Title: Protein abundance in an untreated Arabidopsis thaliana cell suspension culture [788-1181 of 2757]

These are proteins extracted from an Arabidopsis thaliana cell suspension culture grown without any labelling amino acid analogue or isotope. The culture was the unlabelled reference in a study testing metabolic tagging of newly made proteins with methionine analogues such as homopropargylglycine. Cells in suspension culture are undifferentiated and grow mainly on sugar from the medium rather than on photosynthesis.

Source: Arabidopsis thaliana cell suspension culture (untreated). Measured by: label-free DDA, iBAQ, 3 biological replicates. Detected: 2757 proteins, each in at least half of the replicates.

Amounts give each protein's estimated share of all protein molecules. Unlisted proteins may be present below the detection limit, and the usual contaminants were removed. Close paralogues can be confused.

gene name,protein,share (%)
PPI1,Proton pump-interactor 1,0.018
TSA1,"Tryptophan synthase alpha chain, chloroplastic",0.018
PDH-E1 ALPHA,"Pyruvate dehydrogenase E1 component subunit alpha-3, chloroplastic",0.018
RPN9A,26S proteasome non-ATPase regulatory subunit 13 homolog A,0.018
PPC1,Phosphoenolpyruvate carboxylase 1,0.018
DSK2B,Ubiquitin domain-containing protein DSK2b,0.018
FTSZ2-1,"Cell division protein FtsZ homolog 2-1, chloroplastic",0.018
RABF1,Ras-related protein RABF1,0.017
DAP,"LL-diaminopimelate aminotransferase, chloroplastic",0.017
AT5G60160.1,Zn-dependent exopeptidases superfamily protein,0.017
FIP1,GEM-like protein 1,0.017
At4g09520,Cofactor-independent phosphoglycerate mutase,0.017
RABG3F/RABG3C/RABG3D,Ras-related protein RABG3f,0.017
GSH1,"Glutamate--cysteine ligase, chloroplastic",0.017
At5g10810,Enhancer of rudimentary homolog,0.017
AT5G44720,Molybdenum cofactor sulfurase family protein,0.017
LON1,"Lon protease homolog 1, mitochondrial",0.017
PATL1,Patellin-1,0.017
SMD1A,Small nuclear ribonucleoprotein SmD1a,0.017
UBA1,Ubiquitin-activating enzyme E1 1,0.017
VTI11,Vesicle transport v-SNARE 11,0.017
RGP5,Probable UDP-arabinopyranose mutase 5,0.017
SIR,"Assimilatory sulfite reductase (ferredoxin), chloroplastic",0.017
SDH7B,"Succinate dehydrogenase subunit 7B, mitochondrial",0.017
CYP40,Peptidyl-prolyl cis-trans isomerase CYP40,0.017
At1g76160,SKU5 similar 5,0.017
EPSIN1,Clathrin interactor EPSIN 1,0.017
NRPB9A,"DNA-directed RNA polymerases II, IV and V subunit 9A",0.017
RPP2C,Large ribosomal subunit protein P2x,0.017
CSN3,COP9 signalosome complex subunit 3,0.017
RH9,"DEAD-box ATP-dependent RNA helicase 9, mitochondrial",0.017
TIC40,"Protein TIC 40, chloroplastic",0.016
SR34A,Serine/arginine-rich splicing factor SR34A,0.016
CLPB3,"Chaperone protein ClpB3, chloroplastic",0.016
PED1,"3-ketoacyl-CoA thiolase 2, peroxisomal",0.016
RBG4,"Glycine-rich RNA-binding protein 4, mitochondrial",0.016
AT4G31340,myosin heavy chain-related,0.016
XTH4,Xyloglucan endotransglucosylase/hydrolase protein 4,0.016
WAT1,Protein WALLS ARE THIN 1,0.016
ALDH5F1,"Succinate-semialdehyde dehydrogenase, mitochondrial",0.016
AT1G55160,unknown protein,0.016
At2g44050,"6,7-dimethyl-8-ribityllumazine synthase, chloroplastic",0.016
RPS2B/RPS2A,Small ribosomal subunit protein uS5y/uS5u/uS5v,0.016
CYP73A5,Trans-cinnamate 4-monooxygenase,0.016
AT1G63660,"GMP synthase (glutamine-hydrolyzing), putative / glutamine amidotransferase, putative",0.016
TRXM2,"Thioredoxin M2, chloroplastic",0.016
ATJ3,Chaperone protein dnaJ 3,0.016
AT4G23620,"Ribosomal protein L25/Gln-tRNA synthetase, anti-codon-binding domain",0.016
FQR1,NAD(P)H dehydrogenase (quinone) FQR1,0.016
PRA1B4,PRA1 family protein B4,0.016
LOG8,Cytokinin riboside 5'-monophosphate phosphoribohydrolase LOG8,0.016
CYFBP,"Fructose-1,6-bisphosphatase, cytosolic",0.016
TIF3E1,Eukaryotic translation initiation factor 3 subunit E,0.016
AT5G64130,cAMP-regulated phosphoprotein 19-related protein,0.016
RH37,DEAD-box ATP-dependent RNA helicase 37,0.016
MSI2,WD-40 repeat-containing protein MSI2,0.016
RRF,"Ribosome-recycling factor, chloroplastic",0.016
PPA5/PPA1,Soluble inorganic pyrophosphatase 5,0.016
EIF4A3,Eukaryotic initiation factor 4A-III homolog,0.016
RPN2B,26S proteasome non-ATPase regulatory subunit 1 homolog B,0.016
AAE7,"Acetate/butyrate--CoA ligase AAE7, peroxisomal",0.016
HOP3,Hsp70-Hsp90 organizing protein 3,0.016
RPN9B,26S proteasome non-ATPase regulatory subunit 13 homolog B,0.016
PRS2,"Ribose-phosphate pyrophosphokinase 2, chloroplastic",0.016
At5g13030,unknown protein,0.016
RPT6A,26S proteasome regulatory subunit 8 homolog A,0.016
At2g22400,S-adenosyl-L-methionine-dependent methyltransferases superfamily protein,0.016
CBSX3,"CBS domain-containing protein CBSX3, mitochondrial",0.016
CGR2,Probable pectin methylesterase CGR2,0.015
RPS26B,Small ribosomal subunit protein eS26z,0.015
RIN1,RuvB-like protein 1,0.015
ACO2,"Aconitate hydratase 2, mitochondrial",0.015
IDH5,"Isocitrate dehydrogenase [NAD] catalytic subunit 5, mitochondrial",0.015
FMT,Clustered mitochondria protein,0.015
VHA-d2/VHA-d1,V-type proton ATPase subunit d2,0.015
At4g23885,unknown protein,0.015
TIF3C1,Eukaryotic translation initiation factor 3 subunit C,0.015
At2g23090,Uncharacterized protein At2g23090,0.015
RPN6,26S proteasome non-ATPase regulatory subunit 11 homolog,0.015
At2g28430,unknown protein,0.015
EPSIN2,Clathrin interactor EPSIN 2,0.015
GID8,Protein GID8 homolog,0.015
CAR8,Protein C2-DOMAIN ABA-RELATED 8,0.015
VCS,Enhancer of mRNA-decapping protein 4,0.015
At4g04775,Uncharacterized protein At4g04775,0.015
NAA15,N-terminal acetyltransferase A complex auxiliary subunit NAA15,0.015
EMB3004,"Bifunctional 3-dehydroquinate dehydratase/shikimate dehydrogenase, chloroplastic",0.015
RTNLB5,Reticulon-like protein B5,0.015
NIT1,Nitrilase 1,0.015
LPCAT1,Lysophospholipid acyltransferase 1,0.015
GLU2,"Ferredoxin-dependent glutamate synthase 2, chloroplastic",0.015
At4g20830,Berberine bridge enzyme-like 19,0.015
At4g02580,"NADH dehydrogenase [ubiquinone] flavoprotein 2, mitochondrial",0.015
AE7,Protein AE7,0.015
At5g42220,Ubiquitin-like superfamily protein,0.015
UPP,"Uracil phosphoribosyltransferase, chloroplastic",0.015
BAG4,BAG family molecular chaperone regulator 4,0.015
At4g29480,Mitochondrial ATP synthase subunit G protein,0.015
UBA2C,UBP1-associated protein 2C,0.015
QCR6-1/QCR6-2,"Cytochrome b-c1 complex subunit 6-1, mitochondrial",0.015
At2g33410,RNA-binding (RRM/RBD/RNP motifs) family protein,0.015
FLA13/FLA9,Fasciclin-like arabinogalactan protein 13,0.015
At1g72170,Domain of unknown function (DUF543),0.015
PGM1,"2,3-bisphosphoglycerate-independent phosphoglycerate mutase 1",0.015
CSN4,COP9 signalosome complex subunit 4,0.014
RABA5B,Ras-related protein RABA5b,0.014
ORRM2,"Organelle RRM domain-containing protein 2, mitochondrial",0.014
ALDH3H1,Aldehyde dehydrogenase family 3 member H1,0.014
ILL4,IAA-amino acid hydrolase ILR1-like 4,0.014
SCP2,Sterol carrier protein 2,0.014
HACL,2-hydroxyacyl-CoA lyase,0.014
AT1G03220.1,Eukaryotic aspartyl protease family protein,0.014
BCAT3,"Branched-chain-amino-acid aminotransferase 3, chloroplastic",0.014
At5g26800,FUNCTIONS IN: molecular_function unknown,0.014
MDAR2,Monodehydroascorbate reductase 2,0.014
PMDH1,"Malate dehydrogenase 1, peroxisomal",0.014
At4g08520/At1g60970,Coatomer subunit zeta-3,0.014
At3g49470,Nascent polypeptide-associated complex subunit alpha-like protein 2,0.014
AT4G12320.1,"cytochrome P450, family 706, subfamily A, polypeptide 6",0.014
At3g02880,Probable inactive receptor kinase At3g02880,0.014
MSR2,Protein MANNAN SYNTHESIS-RELATED 2,0.014
At5g02240,Uncharacterized protein At5g02240,0.014
FTSZ1,"Cell division protein FtsZ homolog 1, chloroplastic",0.014
FPS2,Farnesyl pyrophosphate synthase 2,0.014
DDI1,Protein DNA-DAMAGE INDUCIBLE 1,0.014
AT5G20160,Ribosomal protein L7Ae/L30e/S12e/Gadd45 family protein,0.014
TOL1,TOM1-like protein 1,0.014
PDIL5-2,Protein disulfide-isomerase 5-2,0.014
At5g16400,"Thioredoxin F2, chloroplastic",0.014
At1g59960,NAD(P)-linked oxidoreductase superfamily protein,0.014
NTF2B,Nuclear transport factor 2B,0.014
AT5G43960.2,Nuclear transport factor 2 (NTF2) family protein with RNA binding (RRM-RBD-RNP motifs) domain,0.014
CLC2,Clathrin light chain 2,0.014
HMGA,HMG-Y-related protein A,0.014
ACO1,Aconitate hydratase 1,0.014
ERD10,Dehydrin ERD10,0.014
ITPK4,"Inositol 1,3,4-trisphosphate 5/6-kinase 4",0.014
At3g09350,Fes1A,0.014
AT4G19880,Glutathione S-transferase family protein,0.014
RABG3A,Ras-related protein RABG3a,0.014
GLCNAC1PUT2/GLCNAC1PUT1,UDP-N-acetylglucosamine diphosphorylase 2,0.014
NDPK2,"Nucleoside diphosphate kinase II, chloroplastic",0.014
At2g21640,Encodes a protein of unknown function that is a marker for oxidative stress response.,0.014
SSL12,Protein STRICTOSIDINE SYNTHASE-LIKE 12,0.014
PABN1,Polyadenylate-binding protein 1,0.014
SC35,Serine/arginine-rich splicing factor SC35,0.014
STL2P,SEC12-like protein 2,0.014
OST3B,Probable dolichyl-diphosphooligosaccharide--protein glycosyltransferase subunit 3B,0.014
ALDH10A8,"Aminoaldehyde dehydrogenase ALDH10A8, chloroplastic",0.014
CBF5,H/ACA ribonucleoprotein complex subunit 4,0.014
IPP2,"Isopentenyl-diphosphate Delta-isomerase II, chloroplastic",0.014
ETFA,"Electron transfer flavoprotein subunit alpha, mitochondrial",0.014
At5g44320,Eukaryotic translation initiation factor 3 subunit 7 (eIF-3),0.013
AT4G22690,"cytochrome P450, family 706, subfamily A, polypeptide 2",0.013
AT1G30070,SGS domain-containing protein,0.013
DCP5,Protein decapping 5,0.013
TIF3B1,Eukaryotic translation initiation factor 3 subunit B,0.013
OTU5,OVARIAN TUMOR DOMAIN-containing deubiquitinating enzyme 5,0.013
MCM5,DNA replication licensing factor MCM5,0.013
ASN2,Asparagine synthetase [glutamine-hydrolyzing] 2,0.013
ACT8/ACT2,Actin-8,0.013
HISN4,"Imidazole glycerol phosphate synthase hisHF, chloroplastic",0.013
At5g19110,Eukaryotic aspartyl protease family protein,0.013
GOS12,Golgi SNAP receptor complex member 1-2,0.013
FLK,Flowering locus K homology domain,0.013
DWF5,7-dehydrocholesterol reductase,0.013
PIP2-7/PIP2-8,Aquaporin PIP2-7,0.013
EMB3003,"Dihydrolipoyllysine-residue acetyltransferase component 5 of pyruvate dehydrogenase complex, chloroplastic",0.013
RGP1,UDP-arabinopyranose mutase 1,0.013
At3g20240,Probable mitochondrial adenine nucleotide transporter BTL1,0.013
At3g45770,"Enoyl-[acyl-carrier-protein] reductase, mitochondrial",0.013
AKR2A,Ankyrin repeat domain-containing protein 2A,0.013
TPP2,Tripeptidyl-peptidase 2,0.013
OMR1,"Threonine dehydratase biosynthetic, chloroplastic",0.013
At4g18440,L-Aspartase-like family protein,0.013
SEC23B,Protein transport protein SEC23 B,0.013
IAR4,"Pyruvate dehydrogenase E1 component subunit alpha-2, mitochondrial",0.013
CP31A,"31 kDa ribonucleoprotein, chloroplastic",0.013
BTF3,Basic transcription factor 3,0.013
AT1G18070,Translation elongation factor EF1A/initiation factor IF2gamma family protein,0.013
AT3G52230.1,unknown protein,0.013
RPL8C,Large ribosomal subunit protein uL2x,0.013
GEM,GLABRA2 expression modulator,0.013
PBE1,Proteasome subunit beta type-5-A,0.013
GLT1,"Glutamate synthase 1 [NADH], chloroplastic",0.013
TRN1,Transportin-1,0.013
NAD7,NADH dehydrogenase [ubiquinone] iron-sulfur protein 2,0.013
RPL32B,Large ribosomal subunit protein eL32y,0.013
At2g33845,"Nucleic acid-binding, OB-fold-like protein",0.013
At1g62020,Coatomer subunit alpha-1,0.013
AT5G38720.1,unknown protein,0.013
FAX3,"Protein FATTY ACID EXPORT 3, chloroplastic",0.012
AT5G39600.1,,0.012
PP2A3/PP2A4/PP2A1/…,Serine/threonine-protein phosphatase PP2A-3 catalytic subunit,0.012
RPN2A,26S proteasome non-ATPase regulatory subunit 1 homolog A,0.012
TWN2,"Valine--tRNA ligase, mitochondrial 1",0.012
IDH6,"Isocitrate dehydrogenase [NAD] catalytic subunit 6, mitochondrial",0.012
AT1G70770.1,"Protein of unknown function DUF2359, transmembrane",0.012
At2g38840,Guanylate-binding family protein,0.012
SRK2B/SRK2A/SRK2J/…,Serine/threonine-protein kinase SRK2B,0.012
RPS3B,Small ribosomal subunit protein uS3y,0.012
At1g71840,transducin family protein / WD-40 repeat family protein,0.012
NAGK,"Acetylglutamate kinase, chloroplastic",0.012
At1g52600,Peptidase S24/S26A/S26B/S26C family protein,0.012
SCL30,Serine/arginine-rich SC35-like splicing factor SCL30,0.012
SBT1.8,Subtilisin-like protease SBT1.8,0.012
AT4G30330,Small nuclear ribonucleoprotein family protein,0.012
DJ1B,Protein DJ-1 homolog B,0.012
EIF2A,Eukaryotic translation initiation factor 2 subunit alpha,0.012
At4g14930,Survival protein SurE-like phosphatase/nucleotidase,0.012
PP2AA2,Serine/threonine-protein phosphatase 2A 65 kDa regulatory subunit A beta isoform,0.012
DRG3,Developmentally-regulated G-protein 3,0.012
At1g29880,"Glycine--tRNA ligase, mitochondrial 1",0.012
AT5G22480,ZPR1 zinc-finger domain protein,0.012
At2g43720,Eukaryotic protein of unknown function (DUF842),0.012
EIF4E1,Eukaryotic translation initiation factor 4E-1,0.012
BOB1,Protein BOBBER 1,0.012
AT2G47640,Small nuclear ribonucleoprotein family protein,0.012
GSA1,"Glutamate-1-semialdehyde 2,1-aminomutase 1, chloroplastic",0.012
AT3G18035.1,winged-helix DNA-binding transcription factor family protein,0.012
DAPB2,"4-hydroxy-tetrahydrodipicolinate reductase 2, chloroplastic",0.012
DHAR3,"Glutathione S-transferase DHAR3, chloroplastic",0.012
ACLB-2,ATP-citrate synthase beta chain protein 2,0.012
BIO2,"Biotin synthase, mitochondrial",0.012
ALATS,Alanine--tRNA ligase,0.012
At2g01190,Octicosapeptide/Phox/Bem1p family protein,0.012
RPS19,Small ribosomal subunit protein uS19m,0.012
AT1G12230,Aldolase superfamily protein,0.012
IMPA3,Importin subunit alpha-3,0.012
HSP70-7,"Heat shock 70 kDa protein 7, chloroplastic",0.012
At5g06290,"2-Cys peroxiredoxin BAS1-like, chloroplastic",0.012
LKHA4,Leucine aminopeptidase,0.012
MEMB12/MEMB11,Membrin-12,0.012
VHA-a3,V-type proton ATPase subunit a3,0.012
AT1G56050.1,GTP-binding protein-related,0.012
At5g11340,Acyl-CoA N-acyltransferases (NAT) superfamily protein,0.012
ACCT2,Acetyl-CoA acetyltransferase 2,0.012
5FCL,"5-formyltetrahydrofolate cyclo-ligase, mitochondrial",0.012
ARGAH1,"Arginase 1, mitochondrial",0.012
HIR1,Hypersensitive-induced response protein 1,0.011
DIM,Delta(24)-sterol reductase,0.011
RPL13D,Large ribosomal subunit protein eL13x,0.011
ALAAT2,"Alanine aminotransferase 2, mitochondrial",0.011
GET3C,ATPase GET3C,0.011
At1g50380,Prolyl oligopeptidase family protein,0.011
AT5G03660,Family of unknown function (DUF662),0.011
KAB1,Probable voltage-gated potassium channel subunit beta,0.011
At5g12320,ankyrin repeat family protein,0.011
AT2G35810,unknown protein,0.011
At1g09620,"Leucine--tRNA ligase, cytoplasmic",0.011
NTF2,Nuclear transport factor 2,0.011
PGM,Phosphoglycerate mutase-like protein,0.011
PHB6,"Prohibitin-6, mitochondrial",0.011
EMB1144,"Chorismate synthase, chloroplastic",0.011
AP1M2/AP1M1,AP-1 complex subunit mu-2,0.011
TFCB,Tubulin-folding cofactor B,0.011
At5g11810,unknown protein,0.011
At1g30630,Coatomer subunit epsilon-1,0.011
COX5B-2,"Cytochrome c oxidase subunit 5b-2, mitochondrial",0.011
PDIL1-5,Protein disulfide isomerase-like 1-5,0.011
GAPC2,"Glyceraldehyde-3-phosphate dehydrogenase GAPC2, cytosolic",0.011
At2g42710,Ribosomal protein L1p/L10e family,0.011
UEV1D,Ubiquitin-conjugating enzyme E2 variant 1D,0.011
GGAT1,Glutamate--glyoxylate aminotransferase 1,0.011
RH38,DEAD-box ATP-dependent RNA helicase 38,0.011
PER17,Peroxidase 17,0.011
GAMMACA3,"Gamma carbonic anhydrase 3, mitochondrial",0.011
UBP14,Ubiquitin carboxyl-terminal hydrolase 14,0.011
PUMY,Pseudouridine-5'-phosphate glycosidase,0.011
At5g14590,"Isocitrate dehydrogenase [NADP], chloroplastic/mitochondrial",0.011
At5g16010,3-oxo-5-alpha-steroid 4-dehydrogenase family protein,0.011
SMT1,Cycloartenol-C-24-methyltransferase,0.011
RANGAP2,RAN GTPase-activating protein 2,0.011
ASN3,Asparagine synthetase [glutamine-hydrolyzing] 3,0.011
AT3G23600,alpha/beta-Hydrolases superfamily protein,0.011
HLB1,Protein HLB1,0.011
GNAT9,GCN5-related N-acetyltransferase 9,0.011
NRPB9B,"DNA-directed RNA polymerases II, IV and V subunit 9B",0.011
RER1B,Protein RER1B,0.011
ALY4,THO complex subunit 4D,0.011
TOC34,"Translocase of chloroplast 34, chloroplastic",0.011
At1g60420,Probable nucleoredoxin 1,0.011
SSL9,Protein STRICTOSIDINE SYNTHASE-LIKE 9,0.011
TIF3D1,Eukaryotic translation initiation factor 3 subunit D,0.011
ARF3,ADP-ribosylation factor 3,0.011
TOL2,TOM1-like protein 2,0.011
At1g33680,KH domain-containing protein,0.011
At5g02740,Ribosomal protein S24e family protein,0.011
At2g03230,GCK domain-containing protein,0.011
SQD1,"UDP-sulfoquinovose synthase, chloroplastic",0.011
SEC221,25.3 kDa vesicle transport protein SEC22-1,0.011
PGD2,"6-phosphogluconate dehydrogenase, decarboxylating 2",0.011
DCI1,"Delta(3,5)-Delta(2,4)-dienoyl-CoA isomerase, peroxisomal",0.011
PSAT2,"Phosphoserine aminotransferase 2, chloroplastic",0.011
At2g02400,NAD(P)-binding Rossmann-fold superfamily protein,0.011
HST,Shikimate O-hydroxycinnamoyltransferase,0.011
PFD6,Prefoldin subunit 6,0.011
RABA1D/RABA1C,Ras-related protein RABA1d,0.011
UXS5/UXS3/UXS6,UDP-glucuronic acid decarboxylase 5,0.01
At5g53650,unknown protein,0.01
ACX1,Peroxisomal acyl-coenzyme A oxidase 1,0.01
ATG8F/ATG8A/ATG8E,Autophagy-related protein 8f,0.01
GLDP2,"Glycine dehydrogenase (decarboxylating) 2, mitochondrial",0.01
TUBB6,Tubulin beta-6 chain,0.01
At3g53180,glutamate-ammonia ligases,0.01
SYT1,Synaptotagmin-1,0.01
NSP5,Thiohydroximate-O-sulfate sulfur/sulfate-lyase (nitrile-forming) NSP5,0.01
PAP3,"Probable plastid-lipid-associated protein 3, chloroplastic",0.01
RAE1,Protein RAE1,0.01
HEN2,DExH-box ATP-dependent RNA helicase DExH10,0.01
HISN2,"Histidine biosynthesis bifunctional protein hisIE, chloroplastic",0.01
RABB1C,Ras-related protein RABB1c,0.01
RBG3,"Glycine-rich RNA-binding protein 3, mitochondrial",0.01
At1g31160,HISTIDINE TRIAD NUCLEOTIDE-BINDING 2,0.01
SAE2,SUMO-activating enzyme subunit 2,0.01
At1g51560,Pyridoxamine 5-phosphate oxidase family protein,0.01
ELF5A-3,Eukaryotic translation initiation factor 5A-3,0.01
SPDSYN2,Spermidine synthase 2,0.01
CSN5A,COP9 signalosome complex subunit 5a,0.01
VHA-H,V-type proton ATPase subunit H,0.01
RH6,DEAD-box ATP-dependent RNA helicase 6,0.01
AT1G15790,unknown protein,0.01
AT4G38220,Peptidase M20/M25/M40 family protein,0.01
FACE1,CAAX prenyl protease 1 homolog,0.01
ASNAP2,Alpha-soluble NSF attachment protein 2,0.01
URH2,Probable uridine nucleosidase 2,0.01
SE,Serrate RNA effector molecule,0.01
MRF3,MA3 DOMAIN-CONTAINING TRANSLATION REGULATORY FACTOR 3,0.01
PECT1,Ethanolamine-phosphate cytidylyltransferase,0.01
ARP4,Actin-related protein 4,0.0099
CSP3,Cold shock domain-containing protein 3,0.0098
AOX1C/AOX1B,"Ubiquinol oxidase 1c, mitochondrial",0.0098
RPN8B,26S proteasome non-ATPase regulatory subunit 7 homolog B,0.0098
CLMP1,Protein CLMP1,0.0098
At2g19940,"Probable N-acetyl-gamma-glutamyl-phosphate reductase, chloroplastic",0.0098
PYD2,Dihydropyrimidinase,0.0097
QCR7-1,"Cytochrome b-c1 complex subunit 7-1, mitochondrial",0.0097
TUBB9,Tubulin beta-9 chain,0.0097
AOC3,"Allene oxide cyclase 3, chloroplastic",0.0097
LSM7,Sm-like protein LSM7,0.0097
CYP20-1,Peptidyl-prolyl cis-trans isomerase CYP20-1,0.0097
ETFB,"Electron transfer flavoprotein subunit beta, mitochondrial",0.0097
TIM50,Mitochondrial import inner membrane translocase subunit TIM50,0.0096
GLX2-4,"Probable hydroxyacylglutathione hydrolase 2, chloroplastic",0.0096
ANN2,Annexin D2,0.0096
LPD1,"Dihydrolipoyl dehydrogenase 1, mitochondrial",0.0096
SUS4,Sucrose synthase 4,0.0096
AT2G14880,SWIB/MDM2 domain superfamily protein,0.0096
At5g39570,Uncharacterized protein At5g39570,0.0096
PAE1,Proteasome subunit alpha type-5-A,0.0095
TRM9,tRNA (carboxymethyluridine(34)-5-O)-methyltransferase,0.0095
VHA-D,V-type proton ATPase subunit D,0.0095
MMT1,Methionine S-methyltransferase,0.0095
At1g62640,"Beta-ketoacyl-[acyl-carrier-protein] synthase III, chloroplastic",0.0094
UXS4/UXS2,UDP-glucuronic acid decarboxylase 4,0.0094
SYT5,Synaptotagmin-5,0.0094
GAPA1,"Glyceraldehyde-3-phosphate dehydrogenase GAPA1, chloroplastic",0.0094
PGI1,"Glucose-6-phosphate isomerase 1, chloroplastic",0.0094
At5g48960,"HAD-superfamily hydrolase, subfamily IG, 5-nucleotidase",0.0094
STR4,"Rhodanese-like domain-containing protein 4, chloroplastic",0.0094
At5g55070,"Dihydrolipoyllysine-residue succinyltransferase component of 2-oxoglutarate dehydrogenase complex 1, mitochondrial",0.0094
AT5G63620.2,GroES-like zinc-binding alcohol dehydrogenase family protein,0.0093
AT5G22460.1,alpha/beta-Hydrolases superfamily protein,0.0093
RBP45A,Polyadenylate-binding protein RBP45A,0.0093
ASP5,"Aspartate aminotransferase, chloroplastic",0.0093
MCM4,DNA replication licensing factor MCM4,0.0093
PP2AA3,Serine/threonine-protein phosphatase 2A 65 kDa regulatory subunit A gamma isoform,0.0092
PSL5,"Probable glucan 1,3-alpha-glucosidase",0.0092
AT1G29850,double-stranded DNA-binding family protein,0.0092
At1g60710,Probable aldo-keto reductase 4,0.0092
At4g29870,Oligosaccharyltransferase complex/magnesium transporter family protein,0.0092
PKP3,"Plastidial pyruvate kinase 3, chloroplastic",0.0092
MTHFR1,Methylenetetrahydrofolate reductase (NADH) 1,0.0092
ABCF4,ABC transporter F family member 4,0.0092
SEC24B,Protein transport protein SEC24 B,0.0092
At5g28840,"GDP-mannose 3,5-epimerase",0.0091
At4g26870,"Aspartate--tRNA ligase 1, cytoplasmic",0.0091
IMPA1,Importin subunit alpha-1,0.0091
DRT102,DNA damage-repair/toleration protein DRT102,0.0091
TRM112A,Multifunctional methyltransferase subunit TRM112 homolog A,0.0091
SPS2,Probable sucrose-phosphate synthase 2,0.0091
CRT2,Calreticulin-2,0.0091
PRP19B,Pre-mRNA-processing factor 19 homolog 2,0.0091
At1g15230,unknown protein,0.0091
PHS2,"Alpha-glucan phosphorylase 2, cytosolic",0.0091
At1g23280,MAK16 protein-related,0.0091
At1g67680,SRP72 RNA-binding domain,0.009
At5g57120,FUNCTIONS IN: molecular_function unknown,0.009
UBP13,Ubiquitin C-terminal hydrolase 13,0.009
CLPP4,"ATP-dependent Clp protease proteolytic subunit 4, chloroplastic",0.0089
HPR2,Glyoxylate/hydroxypyruvate reductase A HPR2,0.0088
At4g02340,alpha/beta-Hydrolases superfamily protein,0.0088
At5g19100,Eukaryotic aspartyl protease family protein,0.0088
PREP1,"Presequence protease 1, chloroplastic/mitochondrial",0.0088